**Uncharacterized protein (RAF1) in Sus scrofa [ENSSSCP00000021146]**

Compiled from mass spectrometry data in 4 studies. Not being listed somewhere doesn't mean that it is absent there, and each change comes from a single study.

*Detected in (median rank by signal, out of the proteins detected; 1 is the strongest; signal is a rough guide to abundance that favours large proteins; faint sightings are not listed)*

  pancreatic ductal organoids  #2800 of 8300 (1 study)
  left atrium  #2400 of 5200 (1 study)
  left ventricle  #2400 of 5000 (1 study)
  right ventricle  #2600 of 5000 (1 study)
  right atrium  #2700 of 5200 (1 study)
  longissimus dorsi muscle  #3500 of 5100 (1 study)
  anterior pituitary cells  #4400 of 6400 (1 study)